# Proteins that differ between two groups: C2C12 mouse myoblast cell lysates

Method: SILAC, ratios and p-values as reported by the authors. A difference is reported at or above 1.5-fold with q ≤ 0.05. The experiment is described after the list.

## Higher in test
Ca3: 24-fold
Cd34: 8.9-fold
P3h3: 6.8-fold
Col12a1: 5.9-fold
Ogn: 4.9-fold
Tcaf2: 4.1-fold
Tecr: 3.9-fold
Prkar1a: 3.7-fold
Dnaja2: 3.6-fold
Hook2: 3.5-fold
Cspg4: 3.5-fold
Lrp4: 3.4-fold
Get3: 3.3-fold
Prdx2: 3.3-fold
Ca5b: 3.1-fold
Pkn1: 3-fold
Cercam: 3-fold
Ca2: 2.9-fold
Elmod2: 2.9-fold
Dnase2a: 2.8-fold
Peg10: 2.7-fold
Eya4: 2.7-fold
Cc2d1a: 2.6-fold
Coq9: 2.6-fold
Cyld: 2.6-fold
Rsc1a1: 2.5-fold
Cfap20: 2.5-fold
Cbr3: 2.4-fold
Calr: 2.4-fold
Pdgfrb: 2.4-fold
Trmt1: 2.4-fold
Rrm1: 2.3-fold
Isyna1: 2.3-fold
Cul7: 2.3-fold
Ogfod1: 2.3-fold
Ecm1: 2.3-fold
Cemip2: 2.3-fold
Cbr1: 2.3-fold
Lonp2: 2.2-fold
Fbxw8: 2.2-fold
Adgre5: 2.2-fold
Ptgfrn: 2.2-fold
Akap11: 2.2-fold
Got2: 2.1-fold
Acss2: 2.1-fold
Hyi: 2.1-fold
Slc1a4: 2.1-fold
Serpinb9: 2.1-fold
Phkb: 2.1-fold
Itga3: 2.1-fold
Cdh2: 2.1-fold
Ptpra: 2.1-fold
Thbs1: 2-fold
Ddx39a: 2-fold
Apbb1ip: 2-fold
Abce1: 2-fold
Rpgrip1l: 2-fold
Otud4: 2-fold
Gstm5: 1.9-fold
Ctnnb1: 1.9-fold
Adcy7: 1.9-fold
Cd9: 1.9-fold
Emb: 1.9-fold
Nup93: 1.9-fold
Echdc2: 1.9-fold
Cand2: 1.8-fold
Plcd1: 1.8-fold
Abcc1: 1.8-fold
Col5a1: 1.8-fold
Rab32: 1.8-fold
Ctsd: 1.8-fold
Tlr2: 1.8-fold
Pycr1: 1.8-fold
Gstm1: 1.8-fold
Tcaf1: 1.8-fold
Arhgef25: 1.8-fold
Vasn: 1.7-fold
Cul5: 1.7-fold
Lipa: 1.7-fold
Ciapin1: 1.7-fold
Stat5a: 1.7-fold
Nrp2: 1.7-fold
Gnb4: 1.7-fold
Acat1: 1.7-fold
Plekhg5: 1.7-fold
Nt5dc2: 1.7-fold
Slc29a1: 1.7-fold
Col6a1: 1.7-fold
Tnpo2: 1.7-fold
Clybl: 1.7-fold
Colgalt1: 1.7-fold
Rttn: 1.7-fold
Heatr3: 1.7-fold
Plod1: 1.7-fold
Cd47: 1.7-fold
Fam114a1: 1.6-fold
Epdr1: 1.6-fold
Katnb1: 1.6-fold
Ppic: 1.6-fold
Igsf8: 1.6-fold
Palld: 1.6-fold
Parp12: 1.6-fold
Itsn1: 1.6-fold
Naxd: 1.6-fold
Fkbp9: 1.6-fold
Fscn1: 1.6-fold
Sec24d: 1.6-fold
Ctnna1: 1.5-fold
Lman2: 1.5-fold
Lamb2: 1.5-fold
Tpbg: 1.5-fold
P3h1: 1.5-fold
Tln2: 1.5-fold
Slc44a2: 1.5-fold
Sumo1: 1.5-fold
Madd: 1.5-fold
Exd2: 1.5-fold
Acaa2: 1.5-fold
Ago1: 1.5-fold
Farp1: 1.5-fold
Pnp: 1.5-fold
Arf4: 1.5-fold

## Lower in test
Alox5: 13-fold
Hspb1: 8.4-fold
Cryab: 6.8-fold
Nefl: 6.3-fold
Thbs2: 6.2-fold
Nefm: 5.2-fold
Cmbl: 3.8-fold
Acy3: 3.5-fold
Add3: 3.2-fold
Mroh1: 3.1-fold
L1cam: 3.1-fold
Xdh: 3.1-fold
Aqp1: 3-fold
Gtf2i: 2.9-fold
Rras2: 2.8-fold
Aldh3a1: 2.7-fold
Cd44: 2.6-fold
Ugcg: 2.6-fold
Lgals3bp: 2.6-fold
Eps8: 2.3-fold
Akap12: 2.2-fold
Zwint: 2.2-fold
Sdcbp: 2.1-fold
Sqle: 2.1-fold
Akap13: 2.1-fold
Atp2b1: 2.1-fold
Sco2: 2.1-fold
Cavin2: 2.1-fold
Wfs1: 2-fold
Nab2: 2-fold
Epb41l1: 2-fold
Trio: 2-fold
Ckb: 2-fold
Atp7a: 2-fold
Arhgap18: 2-fold
Ethe1: 2-fold
Apaf1: 2-fold
Sh3kbp1: 1.9-fold
Pdxp: 1.9-fold
Anxa1: 1.9-fold
Agpat3: 1.9-fold
Pacsin2: 1.9-fold
Ldah: 1.9-fold
Gdpd1: 1.8-fold
Larp4: 1.8-fold
Mfge8: 1.8-fold
Ncdn: 1.8-fold
Plscr1: 1.8-fold
Ak2: 1.8-fold
Lrrc20: 1.8-fold
Derl1: 1.8-fold
Fahd1: 1.8-fold
Pmm1: 1.8-fold
Supv3l1: 1.7-fold
Tpd52: 1.7-fold
Tns2: 1.7-fold
Prepl: 1.7-fold
Ttc33: 1.7-fold
Iah1: 1.7-fold
Tjp2: 1.7-fold
Osbpl8: 1.7-fold
Ywhaz: 1.7-fold
Slc1a5: 1.7-fold
Dnmbp: 1.7-fold
Popdc1: 1.7-fold
Hk1: 1.7-fold
Septin9: 1.7-fold
Eps8l2: 1.6-fold
Cd63: 1.6-fold
Cask: 1.6-fold
Fbxo7: 1.6-fold
Cyrib: 1.6-fold
Slc2a1: 1.6-fold
Eml4: 1.6-fold
Pla2g6: 1.6-fold
Mrpl1: 1.6-fold
Pdlim1: 1.6-fold
Ado: 1.6-fold
Coro1c: 1.6-fold
Dis3l: 1.5-fold
Parp10: 1.5-fold
Asf1a: 1.5-fold
Tbc1d4: 1.5-fold
Polrmt: 1.5-fold
Uprt: 1.5-fold
Glmp: 1.5-fold
Tars1: 1.5-fold
Ift27: 1.5-fold
Dohh: 1.5-fold
Got1: 1.5-fold
Ano6: 1.5-fold
Cers5: 1.5-fold

What differed: Igf2 GGCT motif deletion vs wild type. ZBED6 is a transcription factor that represses the growth factor gene Igf2 by binding the motif GGCTCG in its first intron. Here this motif was deleted by gene editing in C2C12 mouse myoblasts, which lifts the repression and strongly raises IGF2 production. Whole-cell lysates of edited and wild-type myoblasts were compared by SILAC labelling, including label-swapped runs.

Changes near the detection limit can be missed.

Carbonic anhydrases (Ca3, Ca2, Ca5b) and several extracellular-matrix and collagen-processing proteins (Col12a1, Ogn, P3h3, Cercam) are higher in the edited cells. The small heat shock proteins Hspb1 and Cryab and the neurofilaments Nefl and Nefm are lower. The edited cells are a clonal line, so some differences may reflect clone selection from the heterogeneous C2C12 population rather than IGF2 itself.